**Saccharomyces cerevisiae V-type proton ATPase subunit c'' (VMA16) [P23968]**

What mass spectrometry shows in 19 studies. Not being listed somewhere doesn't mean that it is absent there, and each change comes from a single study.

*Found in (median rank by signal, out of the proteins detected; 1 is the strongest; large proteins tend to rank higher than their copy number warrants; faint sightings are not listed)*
cultured cells	no. 2000 of 3700 (12 studies, middle half 1600 to 2300)

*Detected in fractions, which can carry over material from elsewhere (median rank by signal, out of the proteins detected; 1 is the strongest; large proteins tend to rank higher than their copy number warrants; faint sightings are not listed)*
cultured cells, vacuolar membrane	no. 280 of 2600 (1 study)
cultured cells, vacuoles	no. 430 of 1600 (2 studies, 330 to 520)
cultured cells, mitochondria	no. 1000 of 4100 (1 study)

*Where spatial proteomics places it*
vacuole	yeast cells

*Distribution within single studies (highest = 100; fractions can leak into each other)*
fractions of cultured cells: ER membranes, Rtn1 immunoisolation 100, carbonate-washed membranes 62, crude membranes 31, whole 5
fractions of cultured cells: 6,000 g pellet 100, 12,000 g pellet 62, 3,000 g pellet 33, 24,000 g pellet 30, down to 1,000 g pellet 26

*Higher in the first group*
nitrogen limitation (C/N 30) vs carbon limitation, in Saccharomyces cerevisiae chemostat cultures at dilution rate 0.2 per hour: 2x (n=2)
nitrogen limitation (C/N 50) vs carbon limitation, in Saccharomyces cerevisiae chemostat cultures at dilution rate 0.2 per hour: 2.2x (n=2)
2 h recovery vs YPE growth, wild type, in Saccharomyces cerevisiae cells: 1.9x (n=3)